**FYVE, RhoGEF and PH domain-containing protein 2 (Fgd2), Mus musculus**

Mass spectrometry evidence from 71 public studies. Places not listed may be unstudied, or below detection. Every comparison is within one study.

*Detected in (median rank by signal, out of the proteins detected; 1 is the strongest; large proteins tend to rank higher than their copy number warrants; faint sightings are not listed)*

- dorsal root ganglion macrophages  no. 290 of 1900 (1 study)
- microglia  no. 870 of 6100 (8 studies, middle half 810 to 920)
- MutuDC cells  no. 1200 of 6400 (1 study)
- marginal zone B cells  no. 1300 of 4900 (1 study)
- splenic marginal zone B cells  no. 1300 of 4900 (1 study)
- spleen B cells  no. 1500 of 5900 (2 studies, 1200 to 1700)
- splenic red pulp macrophages  no. 1700 of 6400 (1 study)
- B cells  no. 1900 of 6000 (3 studies, 1500 to 2500)
- fetal liver HSPCs  no. 1500 of 3800 (1 study)
- activated B cells  no. 2200 of 7800 (2 studies, 2100 to 2300)
- peritoneal exudate cells  no. 1800 of 4700 (1 study)
- spleen  no. 2200 of 6300 (10 studies, middle half 1900 to 2400)
- inhibitory forebrain neurons  no. 2000 of 3800 (1 study)
- spinal cord macrophages  no. 3000 of 8400 (1 study)
- cultured microglia  no. 2800 of 7000 (1 study)
- spinal cord stem cell cultures  no. 2400 of 4900 (1 study)
- cortical GFP-negative cells  no. 2200 of 3900 (2 studies, 1500 to 3000)
- forebrain  no. 3400 of 7600 (1 study)
- IMG microglial cells  no. 3500 of 8100 (1 study)
- bone marrow-derived macrophages  no. 3100 of 6300 (5 studies, 2400 to 4300)
- preosteoclasts  no. 2900 of 5600 (1 study)
- immortalized macrophages  no. 2800 of 4900 (1 study)
- BV-2 cells  no. 3700 of 8100 (1 study)
- peritoneal mast cells  no. 2900 of 4700 (1 study)
- bone marrow monocytes  no. 2700 of 4100 (1 study)
- hippocampus  no. 3700 of 7100 (2 studies, 3200 to 4200)
- immortalized bone marrow-derived macrophages  no. 3200 of 5400 (2 studies, 3000 to 3400)
- CD8+ T cells  no. 4000 of 7700 (1 study)
- BMA3.1A7 cells  no. 3400 of 5500 (1 study)
- Hoxb8 progenitor cells  no. 3200 of 4800 (1 study)
- J774A.1 cells  no. 3600 of 5900 (1 study)
- AML cells  no. 3600 of 5600 (1 study)
- RAW264.7 cells  no. 3700 of 5700 (2 studies, 3600 to 3800)
- bone marrow inflammatory monocytes  no. 4000 of 6700 (1 study)
- blood progenitor cells  no. 4500 of 8300 (1 study)
- blood myeloid cells  no. 3900 of 6000 (1 study)
- CD4+ T cells  no. 4300 of 7100 (2 studies, 3900 to 4700)
- hematopoietic progenitor cells  no. 4300 of 6600 (1 study)
- bone marrow  no. 4700 of 7600 (2 studies, 4200 to 5100)
- cortex  no. 4400 of 6700 (1 study)
- skeletal muscle  no. 4800 of 7500 (2 studies, 4000 to 5500)
- mast cells  no. 4500 of 6600 (1 study)
- subcutaneous white adipose tissue  no. 4600 of 6900 (2 studies, 4000 to 5200)
- visceral adipose tissue  no. 6000 of 8700 (1 study)

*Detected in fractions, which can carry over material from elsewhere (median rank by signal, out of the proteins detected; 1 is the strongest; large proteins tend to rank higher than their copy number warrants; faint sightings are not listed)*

- bone marrow, membranes  no. 1100 of 8500 (1 study)
- brain microvessels, microvascular fragments  no. 2000 of 9100 (1 study)

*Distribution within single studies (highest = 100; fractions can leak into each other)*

- microglia 100, cultured microglia 12, BV-2 cells 6
- spleen 100, bone marrow 44, subcutaneous white adipose tissue 44, brain 22

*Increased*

- primary B cells from mouse lymph nodes, activated in culture; rapamycin vs no rapamycin, both with anti-IgM + anti-CD40 + IL-4: 1.6× (n=3)
- FACS-sorted blood progenitor cells from mice; GATA-2 -77 enhancer mutant vs wild type: 2× (n=3)
- sorted CD45-intermediate B220-intermediate IgM-negative pro- and pre-B cell precursors from bone marrow of mice; leukemia with heterozygous mutant IL7R vs control pro/pre-B cells: quantified only in IL7R het leukemia (n=3)
- liver of mice; CDAHFD vs regular chow: 1.7× (n=6)
- lung tissue of mice; bleomycin-induced fibrosis at day 28 vs healthy day 0: 1.7× (n=4)
- cultured primary mouse mast cells; IgE and IL-4 vs untreated: 1.7× (n=4)
- back skin of adult mice; imiquimod with vehicle gel vs vehicle gel only: 2.1× (n=6)
- spleen of C57BL/6J mice; 4 weeks vs 1 week of age: 2.2× (n=10)

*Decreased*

- primary B cells from mouse lymph nodes; activated vs naive: 6.4× (n=3)
- splenic CD23+ B cells from mice, purified and stimulated in vitro; TLR9 ligand added vs none, in Rock1 knockout B cells stimulated with anti-IgM and anti-CD40: 1.4× (n=4)
- B cells purified from lymph nodes of adult C57BL/6 mice; anti-CD40 (40 h) vs naive: 1.8× (n=3)
- B cells purified from lymph nodes of adult C57BL/6 mice; anti-IgM (40 h) vs naive: 3.7× (n=3)
- B cells purified from lymph nodes of adult C57BL/6 mice; anti-IgM + anti-CD40 (40 h) vs naive: 3.6× (n=3)
- B cells purified from lymph nodes of adult C57BL/6 mice; anti-IgM + anti-CD40 + IL-4 (40 h) vs naive: 5.6× (n=3)
- B cells purified from lymph nodes of adult C57BL/6 mice; anti-IgM + IL-4 (40 h) vs naive: 4× (n=3)
- immortalized adult-derived mouse microglial (IMG) cells; LPS (24 h) vs untreated, in Kdm5b knockout cells: 1.6× (n=3)
- immortalized bone-marrow-derived macrophages from mice; Pam3CSK4 (100 ng/mL, 6 h) vs untreated: quantified only in Untreated (n=3)
- immortalized bone-marrow-derived macrophages from mice; extracellular Kdo2-lipid A (1 ng/mL, 24 h) vs untreated: 4× (n=3)
- immortalized bone-marrow-derived macrophages from mice; transfected Kdo2-lipid A (1 ng/mL, 24 h) vs untreated: 2.8× (n=3)
- immortalized bone-marrow-derived macrophages from mice; Pam3CSK4 priming then transfected lipid IVa vs untreated: 4.7× (n=3)
- liver of adult male C57BL/6J mice; Lrrc58 knockdown vs scramble shRNA: 1.7× (n=7)
- cultured primary mouse mast cells; IgE and IL-33 vs untreated: 2.2× (n=4)
- CD11b-positive microglia isolated from cerebrum of mice; APP NL-G-F knock-in vs wild type, 12 months old: 2× (n=3)
- MutuDC dendritic cell line from mouse; CpG vs mock: 1.5× (n=3)
- subcutaneous white adipose tissue of male C57BL/6J mice; cold (5 °C) vs thermoneutral (30 °C), 3 weeks: 1.9× (n=5)

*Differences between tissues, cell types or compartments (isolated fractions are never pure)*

- Mus musculus; pDC vs cDC1: 2.6× lower (n=4)
- Mus musculus; thymus vs spleen: quantified only in spleen (n=3)

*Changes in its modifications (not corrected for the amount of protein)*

- S654 phosphorylation (Q8BY35): mouse Ba/F3 pro-B cells expressing JAK2; JAK2 V617F vs wild-type JAK2, both untreated: 1.6× lower (n=4)